# Homo sapiens SLC23A2 Solute carrier family 23 member 2

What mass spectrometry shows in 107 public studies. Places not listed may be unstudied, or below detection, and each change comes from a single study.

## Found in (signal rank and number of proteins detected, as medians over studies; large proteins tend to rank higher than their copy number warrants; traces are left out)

glioma stem cells | no. 2000 of 5300 (2 studies, 1700 to 2300)
IMR-90 cells | no. 3000 of 8100 (1 study)
iPSC-derived retinal pigment epithelium | no. 3100 of 7600 (1 study)
craniopharyngioma | no. 2300 of 3600 (1 study)
A673 cells | no. 3200 of 6300 (1 study)
PSN1 cells | no. 3800 of 8900 (1 study)
iPSC-derived cortical neurons | no. 2700 of 4600 (1 study)
SUM159PT cells | no. 3400 of 6400 (2 studies, 2500 to 4300)
A549-ACE2 cells (Homo sapiens with Severe acute respiratory syndrome-related coronavirus) | no. 3300 of 5700 (1 study)
A549 cells (Homo sapiens with Simian adenovirus Y25 with Severe acute respiratory syndrome coronavirus 2) | no. 3500 of 6400 (1 study)
D283 Med cells | no. 4500 of 9600 (1 study)
A549-hACE2 cells | no. 3800 of 6700 (1 study)
iPSC-derived neurons | no. 4000 of 7600 (2 studies, 3600 to 4400)
LGG275 astrocytoma cells | no. 3500 of 5300 (1 study)
A549-hACE2 cells (Homo sapiens with Severe acute respiratory syndrome coronavirus 2) | no. 3900 of 6700 (1 study)
A549-ACE2 cells (Homo sapiens with Severe acute respiratory syndrome coronavirus 2) | no. 3700 of 5700 (1 study)
A549 cells | no. 4200 of 7300 (11 studies, middle half 3000 to 4900)
SK-MEL-28 cells | no. 5100 of 11000 (1 study)
hepatic stellate cells | no. 4000 of 6400 (1 study)
Huh7 cells (Homo sapiens with Severe acute respiratory syndrome coronavirus 2) | no. 4400 of 7600 (1 study)
iPSC-derived astrocytes (Homo sapiens with JC polyomavirus) | no. 4400 of 7600 (1 study)
SK-MEL-2 cells | no. 4100 of 6600 (1 study)
MDA-MB-231 cells | no. 4100 of 6200 (1 study)
iPSC-derived neural cells | no. 4800 of 8300 (1 study)
HT-1080 cells | no. 4900 of 8500 (2 studies, 4500 to 5300)
HAP1 cells | no. 4500 of 7100 (1 study)
Huh7 cells | no. 5200 of 9200 (2 studies, 4300 to 6100)
QBI-293 cells | no. 4600 of 7000 (1 study)
WM239A cells | no. 4600 of 7200 (1 study)
HepG2 cells | no. 5000 of 8200 (5 studies, 3000 to 5300)
293T cells (Homo sapiens with Severe acute respiratory syndrome coronavirus 2) | no. 4800 of 7600 (1 study)
293T cells | no. 4800 of 7600 (1 study)
microglia | no. 4900 of 7200 (1 study)
HEK293 cells | no. 5000 of 7600 (4 studies, 4700 to 5200)
BE(2)-C cells | no. 5000 of 7400 (1 study)
A549 cells (Homo sapiens with Influenza A virus) | no. 5500 of 8800 (2 studies)
kidney endothelial cells | no. 5500 of 8500 (1 study)
CD4+ T cells | no. 5200 of 7700 (1 study)
HUVEC | no. 5500 of 8500 (1 study)
ARPE-19 cells | no. 5400 of 8300 (1 study)
iPSC-derived macrophages | no. 5700 of 9100 (1 study)
SK-MEL-147 cells | no. 5400 of 8000 (1 study)
brain endothelial cells | no. 5700 of 8500 (1 study)
aortic endothelial cells | no. 6000 of 8600 (1 study)
U2OS cells | no. 6100 of 8700 (1 study)
T-REx-293 cells | no. 6200 of 8900 (1 study)
MDA-MB-468 cells | no. 7400 of 11000 (1 study)
1321N1 cells | no. 7500 of 11000 (1 study)

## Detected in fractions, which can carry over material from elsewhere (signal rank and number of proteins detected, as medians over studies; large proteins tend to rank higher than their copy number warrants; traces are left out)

OVCAR-8 cells, cell surface | no. 48 of 1300 (1 study)
T128 cells, cell surface | no. 290 of 2800 (1 study)
EBV B lymphoblastoid cells, cell surface | no. 300 of 2700 (1 study)
BJAB cells, cell surface | no. 190 of 940 (1 study)
retinal pigment epithelium, mitochondria-enriched fraction | no. 520 of 4100 (1 study)
A549 cells, early endosomes (Homo sapiens with Influenza A virus) | no. 770 of 7400 (1 study)
pancreatic stellate cells, cell surface | no. 390 of 1800 (1 study)
HaCaT cells, cell surface | no. 330 of 1100 (1 study)
AMO-1 cells, cell surface | no. 600 of 3400 (1 study)
A549 cells, late endosomes (Homo sapiens with Influenza A virus) | no. 1000 of 7200 (1 study)
MM.1S cells, cell surface | no. 730 of 2900 (1 study)
metastatic melanoma tissue, extracellular vesicles | no. 1200 of 6000 (1 study)
NB-EBC1 cells, plasma membrane | no. 1500 of 5000 (1 study)

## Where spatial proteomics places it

plasma membrane | A549 cells

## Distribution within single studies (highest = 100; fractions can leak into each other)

skin cancer cell lines 100, central nervous system cancer cell lines 87, soft tissue cancer cell lines 75, urinary tract cancer cells 66, down to autonomic ganglia cancer cell lines 23
HCC1937 cells 100, HCC1187 cells 88, HCC1954 cells 74, BT-549 cells 68, down to MCF7 cells 45
SUM149PT cells 100, BT-20 cells 82, HCC1143 cells 56, HCC38 cells 49, down to HCC1419 cells 19
EBV B lymphoblastoid cells cell surface 100, BEL-1 cells cell surface 24, RS4;11 cells cell surface 19, KOPN-8 cells cell surface 18, down to BV-173 cells cell surface 4
SH-4 cells 100, G-361 cells 73, SK-MEL-1 cells 52, SK-MEL-3 cells 52, down to RPMI-7951 cells 15
MN-60 cells 100, COG-LL-317 cells 82, MOLT-4 cells 82, TMD5 cells 78, down to A3 cells 29

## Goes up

human clear cell renal cell carcinoma (ccRCC) cell line cells | STBD1 siRNA knockdown vs control siRNA | 1.5× (n=3)
10-week cortical organoids differentiated from human induced pluripotent stem cells vs human induced pluripotent stem cells (UCLiOO017-A-1 line) | cortical organoids (BrainPhys medium) vs undifferentiated iPSCs | quantified only in BrainPhys organoid (n=3)
human neural stem cells differentiated in culture for 14 days vs human neural stem cells in culture | 14 days of differentiation (PBS) vs undifferentiated | 2.1× (n=3)
embryoid bodies differentiated from human H9 embryonic stem cells vs human H9 embryonic stem cells | embryoid body differentiation vs undifferentiated stem cells | 1.3× (n=3)
embryoid bodies differentiated from human HS980 embryonic stem cells vs human HS980 embryonic stem cells | embryoid body differentiation vs undifferentiated stem cells | 2.5× (n=3)
human HEK293T cells | MG132 vs DMSO in cysteine-free medium | 3.7× (n=4)
human Huh7 hepatoma cells | 10 mM FAC vs untreated | 1.7× (n=4)
human hiPSC-derived Ngn2-induced neurons vs human hiPSCs | Ngn2-induced neurons (18 days) vs hiPSCs | 5× (n=2)
H9 human embryonic stem cells differentiating into induced neurons by NGN2 induction | day 1 vs day 0 of neuronal differentiation | 1.5× (n=2)
H9 human embryonic stem cells differentiating into induced neurons by NGN2 induction | day 2 vs day 0 of neuronal differentiation | 1.6× (n=2)
H9 human embryonic stem cells differentiating into induced neurons by NGN2 induction | day 4 vs day 0 of neuronal differentiation | 1.4× (n=2)
H9 human embryonic stem cells differentiating into induced neurons by NGN2 induction | day 6 vs day 0 of neuronal differentiation | 1.3× (n=2)
human iPSC-derived NGN2-induced glial-free excitatory neurons (igNeurons) differentiated from iPSCs | 9 days of differentiation vs undifferentiated iPSCs | 2.5× (n=3)
human iPSC-derived NGN2-induced glial-free excitatory neurons (igNeurons) differentiated from iPSCs | day 15 vs day 9 of differentiation | 1.8× (n=3)
human iPSC-derived NGN2-induced glial-free excitatory neurons (igNeurons) differentiated from iPSCs | day 40 neurons vs undifferentiated iPSCs | 3.1× (n=3)
human iPSC-derived cells carrying doxycycline-inducible NGN2, cultured feeder-free | day 7 of neuronal induction vs undifferentiated iPSCs | 2× (n=3)
human iPSC-derived cells carrying doxycycline-inducible NGN2, cultured feeder-free | day 14 of neuronal induction vs undifferentiated iPSCs | 2.7× (n=3)
human induced pluripotent stem cells differentiated into keratinocytes in culture | passage 0 vs day 17 of differentiation | 1.6× (n=5)
human Ff-I01 iPSCs differentiated into hepatocyte-like cells in 2D culture | day 9 of differentiation vs day 0 iPSCs | 1.7× (n=3)
human Ff-I01 iPSCs differentiated into hepatocyte-like cells in 2D culture | day 11 of differentiation vs day 0 iPSCs | 3.9× (n=3)
human Ff-I01 iPSCs differentiated into hepatocyte-like cells in 2D culture | day 13 of differentiation vs day 0 iPSCs | 5.2× (n=3)
human Ff-I01 iPSCs differentiated into hepatocyte-like cells in 2D culture | day 17 of differentiation vs day 0 iPSCs | 4.1× (n=2)
human Ff-I01 iPSCs differentiated into hepatocyte-like cells in 2D culture | day 21 of differentiation vs day 0 iPSCs | 1.7× (n=3)
human ReNcell neural stem cells differentiated into neurons | day 3 vs day 0 of neuronal induction, 3D culture | 1.7× (n=2)
human ReNcell neural stem cells differentiated into neurons | day 8 vs day 0 of neuronal induction, 3D culture | 1.8× (n=2)
human ReNcell neural stem cells differentiated into neurons | day 18 vs day 0 of neuronal induction, 3D culture | 1.7× (n=2)
human SH-SY5Y neuroblastoma cells | retinoic acid in 10% FBS for 6 days vs undifferentiated | 3.5× (n=3)
human SH-SY5Y neuroblastoma cells | differentiation for 10 days vs undifferentiated, wild type | 1.7× (n=3)
intact dorsal forebrain-enriched telencephalic organoids grown from human H9 embryonic stem cells | day 90 vs day 60 | 1.5× (n=3)
human U251 glioblastoma cells under continuous temozolomide treatment | temozolomide for 6 days vs untreated | 1.6× (n=5)
human U251 glioblastoma cells under continuous temozolomide treatment | temozolomide for 10 days vs untreated | 1.7× (n=5)

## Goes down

human EW-1 Ewing sarcoma cells with doxycycline-inducible EWSR1-FLI1 shRNA | doxycycline-induced EWSR1-FLI1 knockdown vs untreated | 1.9× (n=3)
human HEK293 cells | COX6B1 knockout vs wild type | 3.4× (n=3)
human HEK293 wild-type cells | hypoxia (1% O2, 1 week) vs normoxia (21% O2) | 1.6× (n=3)
human HEK293T cells | chronic heat stress 39 °C for 1 day vs 37 °C, Hsp90β knockout | 2.1× (n=3)
extracellular vesicles from human HEK-293T cells | TSPAN2 overexpression vs CD63 overexpression | 1.8× (n=3)
human iPSC-derived macrophages (KOLF2 line) differentiated in culture | LPS (24 h) vs unstimulated | 1.6× (n=3)
human iPSC-derived (KOLF2.1J) neurons differentiated for 21 days | HSV-1 (MOI 1, 5 days) vs mock infection | 1.5× (n=3)
human KASUMI-10 acute lymphoblastic leukemia cells | triciribine (24 h) vs DMSO (24 h) | 1.5× (n=4)
human OV231 ovarian cancer cells | wheldone (1 µM, 24 h) vs DMSO | 1.5× (n=3)
human induced pluripotent stem cell-derived retinal pigment epithelium monolayers | 12 h after enzymatic dissociation vs undissociated monolayer | 3× (n=3)
human induced pluripotent stem cell-derived retinal pigment epithelium monolayers | 48 h after enzymatic dissociation vs undissociated monolayer | 3.4× (n=3)
in vitro differentiated human SGBS adipocytes | 10 µM TBBPA vs DMSO (8 days) | 1.9× (n=4)
in vitro differentiated human SGBS adipocytes | 10 µM TCBPS vs DMSO (8 days) | 1.6× (n=4)
intact dorsal forebrain-enriched telencephalic organoids grown from human H9 embryonic stem cells | day 60 vs day 40 | 1.5× (n=3)
human naive pluripotent stem cells differentiated in 2D culture toward trophectoderm | 2% DMSO vs N2B27 medium without DMSO | 1.7×

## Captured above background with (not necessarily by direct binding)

PhastID proximity-labeling streptavidin pull-downs from human A549 cells | wild-type KRAS PhastID pull-down vs no-bait control | quantified only in KRAS WT bait (n=3)
PhastID proximity-labeling streptavidin pull-downs from human A549 cells | KRAS G12C PhastID pull-down vs no-bait control | quantified only in KRAS G12C bait (n=3)
PhastID proximity-labeling streptavidin pull-downs from human A549 cells | KRAS G12D PhastID pull-down vs no-bait control | quantified only in KRAS G12D bait (n=3)
PhastID proximity-labeling streptavidin pull-downs from human A549 cells | KRAS G12V PhastID pull-down vs no-bait control | quantified only in KRAS G12V bait (n=3)
streptavidin pull-downs of surface proximity-biotinylated proteins from human BLM melanoma cells | anti-PD-L1 proximity biotinylation pull-down vs IgG1 isotype control | 3.8× (n=3)
cell surface of human 293T cells | biotinylated glycoproteins vs non-biotinylated background, parental cells | 54× (n=4)
cell surface of human 293T cells | biotinylated glycoproteins vs non-biotinylated background, TECPR2 mutant cells | 61× (n=4)

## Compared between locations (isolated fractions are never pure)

Homo sapiens cell surface | RS4;11 B-ALL cells vs EBV B lymphoblastoid cells | 5.1× lower (n=3)

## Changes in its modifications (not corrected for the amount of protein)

S639 phosphorylation (Q9UGH3): human PANC-1 pancreatic carcinoma cells | vvDD-IL2 vaccinia virus infection vs mock | 1.5× higher (n=4)
S646 phosphorylation (Q9UGH3): human RPE-1 retinal pigment epithelial cells | DYRK1A(WT)-SFB overexpression vs parental | 1.7× higher (n=4)
S646 phosphorylation (Q9UGH3): human RPE-1 retinal pigment epithelial cells | kinase-dead DYRK1A(K188R)-SFB vs wild-type DYRK1A-SFB overexpression | 1.9× lower (n=4)
S646 phosphorylation (Q9UGH3): human pluripotent stem cells differentiating into cerebral organoids | 4 days vs 0 min of differentiation | 1.4× higher (n=4)
S71 phosphorylation (Q9UGH3): human ML-1 cells | 10% serum (10 min) vs untreated | 1.9× lower (n=4)
S78 phosphorylation (Q9UGH3): human Jurkat T cells | activation for 15 min vs unstimulated | 3.7× higher (n=3)
S78 phosphorylation (Q9UGH3): human Jurkat T cells | activation for 6 h vs unstimulated | 2.6× higher (n=3)
S78 phosphorylation (Q9UGH3): human ML-1 cells | 10% serum (10 min) vs untreated | 75× higher (n=4)
S78 phosphorylation (Q9UGH3): human OVCAR5 ovarian cancer cells | cisplatin for 24 h vs untreated, V5-CT45 cells | 1.7× higher (n=4)
S78 phosphorylation (Q9UGH3): human RPE-1 retinal pigment epithelial cells | DYRK1A(WT)-SFB overexpression vs parental | 1.7× higher (n=4)
S78 phosphorylation (Q9UGH3): human RPE-1 retinal pigment epithelial cells | kinase-dead DYRK1A(K188R)-SFB vs wild-type DYRK1A-SFB overexpression | 1.6× lower (n=4)
S78 and/or S81 phosphorylation (Q9UGH3): human A549-ACE2 cells | SARS-CoV-2 infection (24 h) vs mock | 1.7× higher (n=3)
S81 phosphorylation (Q9UGH3): human cardiac myocytes (HCM) in culture | 10% serum (10 min) vs untreated | 2.8× higher (n=4)
S81 phosphorylation (Q9UGH3): human DLD-1 cells | 10% serum (10 min) vs untreated | 1.8× higher (n=4)
S81 phosphorylation (Q9UGH3): human Jurkat T cells | activation for 15 min vs unstimulated | 3.7× higher (n=3)
S81 phosphorylation (Q9UGH3): human Jurkat T cells | activation for 6 h vs unstimulated | 2.6× higher (n=3)
S81 phosphorylation (Q9UGH3): human MIA PaCa-2 cells | 10% serum (10 min) vs untreated | 2.2× higher (n=4)
S81 phosphorylation (Q9UGH3): human ML-1 cells | 10% serum (10 min) vs untreated | 2.2× higher (n=4)
S81 phosphorylation (Q9UGH3): human OVCAR5 ovarian cancer cells | cisplatin for 24 h vs untreated, V5-CT45 cells | 1.6× higher (n=4)
S81 phosphorylation (Q9UGH3): human RPE-1 retinal pigment epithelial cells | DYRK1A(WT)-SFB overexpression vs parental | 1.7× higher (n=4)
S81 phosphorylation (Q9UGH3): human RPE-1 retinal pigment epithelial cells | kinase-dead DYRK1A(K188R)-SFB vs wild-type DYRK1A-SFB overexpression | 1.8× lower (n=4)
T649 phosphorylation (Q9UGH3): human RPE-1 retinal pigment epithelial cells | DYRK1A(WT)-SFB overexpression vs parental | 1.7× higher (n=4)
T649 phosphorylation (Q9UGH3): human RPE-1 retinal pigment epithelial cells | kinase-dead DYRK1A(K188R)-SFB vs wild-type DYRK1A-SFB overexpression | 1.6× lower (n=4)